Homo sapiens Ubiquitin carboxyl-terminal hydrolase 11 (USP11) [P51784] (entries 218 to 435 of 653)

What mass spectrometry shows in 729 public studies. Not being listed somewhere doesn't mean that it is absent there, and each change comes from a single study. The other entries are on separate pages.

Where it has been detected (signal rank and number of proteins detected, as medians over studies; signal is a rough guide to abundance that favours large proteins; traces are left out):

• HFFF-TERT fibroblasts (Homo sapiens with Human betaherpesvirus 5) [no. 2900 of 7000 (2 studies, 1500 to 4300)]
• Ishikawa cells [no. 2800 of 6800 (1 study)]
• paraganglioma [no. 2000 of 3500 (1 study)]
• LOUCY cells [no. 2100 of 3600 (1 study)]
• HMy2.C1R cells [no. 3000 of 7700 (1 study)]
• hippocampus [no. 2400 of 4700 (2 studies, 2100 to 2600)]
• intrahepatic cholangiocarcinoma cell lines [no. 1800 of 2700 (1 study)]
• perirhinal cortex [no. 2400 of 4900 (1 study)]
• MCF7 and T47D cells [no. 3000 of 7400 (1 study)]
• pancreatic neuroendocrine neoplasm [no. 2900 of 7000 (1 study)]
• sensorimotor cortex [no. 2000 of 3200 (1 study)]
• T47D cells [no. 2700 of 5900 (3 studies, 2700 to 4500)]
• medulloblastoma tumor [no. 3200 of 8300 (1 study)]
• entorhinal cortex [no. 2500 of 4800 (1 study)]
• T cells [no. 2500 of 4800 (4 studies, 1100 to 3600)]
• MFM223 and MDA-MB-231 cells [no. 3000 of 6900 (1 study)]
• AML cells [no. 2700 of 5700 (3 studies, 2300 to 3900)]
• NCI-H1975 cells [no. 3200 of 7900 (1 study)]
• Huh1 cells [no. 2800 of 5900 (2 studies, 2300 to 3200)]
• Purkinje cells [no. 2100 of 3400 (1 study)]
• pancreas [no. 2900 of 6400 (2 studies, 1400 to 4400)]
• diffuse intrinsic pontine glioma cells [no. 2300 of 4100 (1 study)]
• peripheral blood mononuclear cells [no. 2800 of 5900 (3 studies, 1200 to 3400)]
• U-87 MG cells [no. 3200 of 7900 (2 studies, 3100 to 3400)]
• Kasumi-1 cells [no. 2500 of 4500 (3 studies, 1900 to 3500)]
• fibroblasts [no. 3100 of 7000 (4 studies, 2900 to 3200)]
• A549 cells (Homo sapiens with Human adenovirus C serotype 5) [no. 2800 of 5600 (1 study)]
• A549-ACE2 cells [no. 2800 of 5700 (3 studies, 2000 to 3400)]
• pancreatic islets [no. 3100 of 6900 (1 study)]
• SU.86.86 cells [no. 3300 of 7900 (1 study)]
• ML-2 cells [no. 2800 of 5800 (1 study)]
• 293T cells (Homo sapiens with Severe acute respiratory syndrome coronavirus 2) [no. 3200 of 7600 (1 study)]
• Calu-3 cells (Homo sapiens with Severe acute respiratory syndrome coronavirus 2) [no. 3200 of 7400 (3 studies, 2500 to 4700)]
• cerebral cortex [no. 2800 of 5500 (4 studies, 880 to 4000)]
• 293T cells [no. 3300 of 7600 (1 study)]
• sperm [no. 2500 of 4500 (4 studies, 1300 to 3200)]
• mesangial cells [no. 3100 of 6800 (1 study)]
• SUM159PT cells [no. 3000 of 6400 (3 studies, 2600 to 3400)]
• Panc-1 cells [no. 3100 of 6600 (5 studies, 2400 to 4300)]
• patient-derived tumoroids [no. 3100 of 6600 (1 study)]
• cerebellum [no. 2200 of 3300 (1 study)]
• differentiated neural progenitor cells [no. 3000 of 5900 (1 study)]
• OCI-AML2 cells [no. 2800 of 5200 (2 studies, 2300 to 3200)]
• prostate cancer cells [no. 3500 of 8400 (2 studies, 1500 to 5500)]
• iPSC-derived astrocytes [no. 3200 of 6900 (3 studies, 2700 to 4200)]
• placenta barrier model [no. 3200 of 7000 (1 study)]
• HT-29 cells [no. 3500 of 8300 (4 studies, 350 to 5500)]
• EOL-1 cells [no. 3000 of 5900 (1 study)]
• U937 cells [no. 3000 of 5800 (5 studies, 2500 to 3100)]
• HPNE cells [no. 2800 of 4900 (1 study)]
• KG-1a cells [no. 3000 of 6000 (1 study)]
• HaCaT cells [no. 3600 of 8400 (3 studies, 2700 to 4000)]
• MCF7 cells [no. 3200 of 6400 (17 studies, middle half 2600 to 3700)]
• colorectal tumor [no. 3600 of 8000 (2 studies, 2000 to 5100)]
• foreskin fibroblasts [no. 3400 of 7200 (1 study)]
• MKL-1 cells (Homo sapiens with Merkel cell polyomavirus) [no. 2500 of 3900 (1 study)]
• cultured cancer cells [no. 3700 of 8300 (1 study)]
• MDA-MB-231 cells [no. 3300 of 6500 (12 studies, middle half 3000 to 3600)]
• KM12C cells [no. 3300 of 6800 (1 study)]
• Capan-2 cells [no. 2800 of 4900 (1 study)]
• Calu-3 cells [no. 3500 of 7400 (2 studies, 2500 to 4500)]
• frontal cortex [no. 2900 of 5100 (2 studies, 1400 to 4400)]
• SNU-387 cells [no. 3200 of 6300 (2 studies, 3200 to 3300)]
• premotor cortex [no. 2500 of 3700 (1 study)]
• CD4+CCR6+ T cells [no. 2900 of 5000 (1 study)]
• SW1990 cells [no. 3400 of 7000 (1 study)]
• brain [no. 2900 of 5100 (3 studies, 2000 to 3200)]
• HCT-15 cells [no. 3200 of 5900 (2 studies, 2800 to 3500)]
• A549-ACE2 cells (Homo sapiens with Severe acute respiratory syndrome coronavirus 2) [no. 3100 of 5700 (3 studies, 2800 to 3400)]
• U1 cells (Homo sapiens with Human immunodeficiency virus 1) [no. 3300 of 6400 (1 study)]
• fibroblasts (Homo sapiens with human cytomegalovirus) [no. 3400 of 6600 (1 study)]
• A1847 cells [no. 2800 of 4400 (1 study)]
• aortic smooth muscle cells [no. 3000 of 5300 (1 study)]
• AMO-1 cells [no. 3000 of 5300 (1 study)]
• THP-1 cells [no. 3300 of 6100 (7 studies, 2900 to 3700)]
• A549-hACE2 cells [no. 3400 of 6700 (1 study)]
• hTERT RPE-1 cells [no. 3700 of 7800 (2 studies, 3300 to 4200)]
• A549-hACE2 cells (Homo sapiens with Severe acute respiratory syndrome coronavirus 2) [no. 3500 of 6700 (1 study)]
• leukemic stem/progenitor cells [no. 3800 of 7800 (1 study)]
• urothelial tumor cells [no. 2600 of 3700 (1 study)]
• SK-N-BE(2) cells (Homo sapiens with Human alphaherpesvirus 3) [no. 3200 of 5600 (1 study)]
• HEL92.1.7 cells [no. 3300 of 5800 (1 study)]
• HUVEC [no. 4000 of 8900 (2 studies, 3100 to 4900)]
• SIG-M5 cells [no. 3300 of 5800 (1 study)]
• NCI-H2030 cells [no. 3800 of 7900 (1 study)]
• MelJuSo cells [no. 3100 of 5000 (2 studies, 1500 to 4600)]
• astrocytes (Homo sapiens with Human immunodeficiency virus 1 with Severe acute respiratory syndrome coronavirus 2) [no. 3200 of 5600 (1 study)]
• SW1463 cells [no. 4000 of 8600 (1 study)]
• NCI-H1568 cells [no. 3700 of 7200 (1 study)]
• tumor pericytes [no. 3200 of 5600 (1 study)]
• thyroid gland [no. 2700 of 4000 (1 study)]
• QBI-293 cells [no. 3600 of 7000 (1 study)]
• PC-3 cells [no. 3800 of 7500 (5 studies, 380 to 4000)]
• naive T cells [no. 3200 of 5400 (1 study)]
• LP-1 cells [no. 3900 of 8100 (1 study)]
• KGN cells [no. 2900 of 4200 (2 studies, 2300 to 3400)]
• astrocytes (Homo sapiens with Severe acute respiratory syndrome coronavirus 2) [no. 3300 of 5600 (1 study)]
• Huh7 cells (Homo sapiens with Severe acute respiratory syndrome coronavirus 2) [no. 3900 of 7600 (1 study)]
• RPE1 cells [no. 3000 of 4600 (3 studies, 1700 to 3300)]
• Mono-Mac-6 cells [no. 3400 of 6000 (1 study)]
• LPS141 cells [no. 3600 of 6600 (1 study)]
• astrocytes [no. 3300 of 5600 (1 study)]
• HLE-B3 cells [no. 3100 of 4600 (1 study)]
• lung tumor [no. 3700 of 6800 (2 studies, 3500 to 3900)]
• microglia [no. 3800 of 7200 (1 study)]
• JJN-3 cells [no. 4100 of 8400 (1 study)]
• LS180 cells [no. 4700 of 11000 (1 study)]
• bone marrow plasma cells [no. 3500 of 5900 (1 study)]
• ARPE-19 cells [no. 3700 of 6600 (2 studies, 3200 to 4100)]
• SK-N-BE(2) cells [no. 3700 of 6600 (2 studies, 3100 to 4300)]
• SKOV3-IP1 cells [no. 3600 of 6300 (1 study)]
• induced hepatocytes [no. 3500 of 5900 (1 study)]
• mesenchymal stem cells [no. 3800 of 6900 (2 studies, 3200 to 4400)]
• DU145 cells [no. 3600 of 6200 (2 studies, 3400 to 3800)]
• peripheral blood leukemia cells [no. 3500 of 5800 (1 study)]
• cholangiocytes [no. 4000 of 7500 (1 study)]
• lung [no. 4500 of 9800 (2 studies, 4100 to 5000)]
• KM12SM cells [no. 3800 of 6700 (1 study)]
• kidney tubular epithelial cells [no. 4400 of 9200 (1 study)]
• Merkel cell carcinoma xenograft tumor (Homo sapiens with Mus musculus) [no. 4800 of 11000 (1 study)]
• HFF-1 cells (Homo sapiens with Human betaherpesvirus 5) [no. 3300 of 5100 (1 study)]
• cardiac organoids [no. 3400 of 5200 (2 studies, 2700 to 4000)]
• skull [no. 3300 of 5100 (1 study)]
• pericytes [no. 3800 of 6500 (1 study)]
• Caco-2 cells [no. 3100 of 4500 (3 studies, 1800 to 4800)]
• LGG275 astrocytoma cells [no. 3400 of 5300 (1 study)]
• iPSC-derived macrophages [no. 4500 of 9100 (1 study)]
• pleura [no. 3500 of 5500 (1 study)]
• vertebra [no. 3600 of 5700 (1 study)]
• CD34+ hematopoietic stem/progenitor cells [no. 3900 of 7000 (1 study)]
• HFFF2 cells (Homo sapiens with Human betaherpesvirus 5) [no. 3900 of 6800 (1 study)]
• A549-ACE2 cells (Homo sapiens with Severe acute respiratory syndrome-related coronavirus) [no. 3600 of 5700 (1 study)]
• umbilical vein endothelial cells [no. 3800 of 6500 (1 study)]
• pluripotent stem cells [no. 3600 of 5600 (1 study)]
• osteosarcoma cells [no. 4000 of 7100 (1 study)]
• ovarian tumor [no. 4100 of 7300 (3 studies, 4100 to 4400)]
• bone marrow mesenchymal stem cells [no. 4000 of 7100 (1 study)]
• lentoid bodies [no. 4500 of 8700 (1 study)]
• MCF10A cells [no. 4400 of 8400 (2 studies, 3900 to 5000)]
• SD-1 cells [no. 3700 of 5700 (1 study)]
• H460 cells [no. 3900 of 6500 (1 study)]
• HaCaT cells (Homo sapiens with Human alphaherpesvirus 1) [no. 4000 of 6600 (1 study)]
• SNU-C5 cells (Homo sapiens with Escherichia coli) [no. 4700 of 9100 (1 study)]
• DLD-1 cells [no. 4700 of 9300 (2 studies, 3700 to 5800)]
• RKO cells [no. 4200 of 7200 (2 studies, 4100 to 4300)]
• Huh7 cells (Homo sapiens with SARS coronavirus) [no. 4000 of 6500 (1 study)]
• SNU-C5 cells [no. 4400 of 8000 (1 study)]
• BLM cells [no. 4300 of 7700 (1 study)]
• synovial membrane [no. 4100 of 7000 (1 study)]
• iPSC-derived microglia [no. 4000 of 6500 (1 study)]
• NCI-H292 cells [no. 3800 of 6000 (1 study)]
• memory T cells [no. 3700 of 5500 (1 study)]
• Huh7 cells (Homo sapiens with MERS coronavirus) [no. 4100 of 6900 (1 study)]
• monocyte-derived macrophages [no. 4000 of 6300 (2 studies, 3300 to 4600)]
• DKFZ-BT40 cells [no. 3800 of 5600 (1 study)]
• pericytes (Homo sapiens with Severe acute respiratory syndrome coronavirus 2) [no. 4000 of 6500 (1 study)]
• endothelial colony forming cells [no. 4600 of 8300 (1 study)]
• pericytes (Homo sapiens with Human immunodeficiency virus 1 with Severe acute respiratory syndrome coronavirus 2) [no. 4000 of 6500 (1 study)]
• MEL202 R625G-DEG cells [no. 4500 of 7900 (1 study)]
• mobilized peripheral blood CD34+ cells [no. 4600 of 8300 (1 study)]
• gastric cancer cell lines [no. 4400 of 7500 (1 study)]
• HFFF2 cells [no. 4200 of 6700 (1 study)]
• 22Rv1 cells [no. 4100 of 6600 (2 studies, 3600 to 4700)]
• IMR-90 cells [no. 4400 of 7500 (1 study)]
• Panc 10.05 cells [no. 3800 of 5500 (1 study)]
• articular chondrocytes [no. 4400 of 7200 (1 study)]
• melanoma [no. 4500 of 7400 (2 studies, 4400 to 4600)]
• iPSC-derived endothelial cells [no. 4300 of 6700 (1 study)]
• kidney [no. 4200 of 6400 (1 study)]
• WM239A cells [no. 4400 of 7200 (1 study)]
• OV231 cells [no. 4500 of 7200 (1 study)]
• ovarian clear cell carcinoma cells [no. 4200 of 6100 (1 study)]
• H441 cells [no. 4700 of 7600 (1 study)]
• breast [no. 4600 of 7300 (1 study)]
• pancreatic tumor [no. 4900 of 8200 (2 studies, 4900 to 5000)]
• dermal fibroblasts [no. 4400 of 6400 (3 studies, 2900 to 5100)]
• A431 cells [no. 4900 of 8000 (2 studies, 4200 to 5500)]
• lung adenocarcinoma cells [no. 4600 of 7100 (2 studies, 3900 to 5300)]
• KM12 cells [no. 4500 of 6700 (1 study)]
• osteoblasts [no. 4700 of 7100 (1 study)]
• Caco-2 cells (Homo sapiens with Severe acute respiratory syndrome coronavirus 2) [no. 4800 of 7400 (1 study)]
• exocrine pancreas [no. 4700 of 6700 (1 study)]
• colon organoids [no. 4900 of 7500 (1 study)]
• MM.1S cells [no. 4700 of 6800 (3 studies, 3000 to 5800)]
• head and neck squamous cell carcinoma tumor [no. 5500 of 9200 (1 study)]
• brain endothelial cells [no. 5300 of 8500 (1 study)]
• liver endothelial cells [no. 5300 of 8400 (1 study)]
• blood outgrowth endothelial cells [no. 5400 of 8300 (1 study)]
• aortic endothelial cells [no. 5600 of 8600 (1 study)]
• lung endothelial cells [no. 5600 of 8500 (1 study)]
• cardiac endothelial cells [no. 5600 of 8400 (1 study)]
• kidney endothelial cells [no. 5700 of 8500 (1 study)]
• NCI-H929 cells [no. 5800 of 8500 (1 study)]

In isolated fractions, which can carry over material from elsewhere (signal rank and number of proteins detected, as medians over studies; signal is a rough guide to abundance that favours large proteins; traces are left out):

• PC-3 cells, extracellular vesicles [no. 120 of 3600 (1 study)]
• retina, lysis buffer extract [no. 140 of 4400 (1 study)]
• LNCaP cells, extracellular vesicles [no. 300 of 3800 (1 study)]
• retina, RIPA buffer extract [no. 520 of 4600 (1 study)]
• iPSC-derived cortical neurons, insoluble fraction [no. 580 of 3200 (1 study)]
• HEK293 cells, cytosol [no. 640 of 3500 (1 study)]
• brain, sarkosyl-insoluble fraction [no. 660 of 2500 (1 study)]
• naive pluripotent stem cells, chromatin [no. 1000 of 5600 (1 study)]
• Jurkat cells, extracellular vesicles [no. 1100 of 4600 (1 study)]
• hippocampus, lysis buffer extract [no. 1200 of 4300 (1 study)]
• HEK293 cells, soluble fraction [no. 1200 of 4300 (1 study)]
• HEK293F cells, nucleus [no. 1400 of 5100 (1 study)]
• fibroblasts, cytosol [no. 1600 of 6100 (1 study)]
• fibroblasts, cytosol (Homo sapiens with Murine respirovirus) [no. 1600 of 5900 (1 study)]
• angular gyrus, sarkosyl-insoluble fraction [no. 1900 of 7500 (1 study)]
• HEK293F cells, cytoplasm [no. 1700 of 5700 (1 study)]

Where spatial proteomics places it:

• cytosol [U2OS cells, Flp-In 293 cells, HFFF2 cells, HEK293 cells, CFBE41o- cells, A549 cells]

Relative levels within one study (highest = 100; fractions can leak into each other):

• HCC1937 cells 100, LCC2 cells 47, HCC1954 cells 46, BT-549 cells 46, down to SK-BR-3 cells 23
• MDA-MB-157 cells 100, SUM149PT cells 43, HCC1143 cells 35, CAL-51 cells 33, down to T47D cells 18
• HCC1937 cells 100, MDA-MB-231 cells 54, BT-549 cells 49, SUM185PE cells 44, down to HCC2157 cells 28
• embryoid bodies 100, induced pluripotent stem cells 79, foreskin fibroblasts 36
• induced pluripotent stem cells 100, HT-29 cells 32, RKO cells 26
• embryonic stem cells 100, embryoid bodies 58, foreskin fibroblasts 45
• KOPN-8 cells cell surface 100, BEL-1 cells cell surface 60, REH cells cell surface 53, BV-173 cells cell surface 39, down to EBV B lymphoblastoid cells cell surface 14
• RS4;11 cells 100, SET-2 cells 67, UT-7 cells 64, NB4 cells 54, down to OCI-AML3 cells 3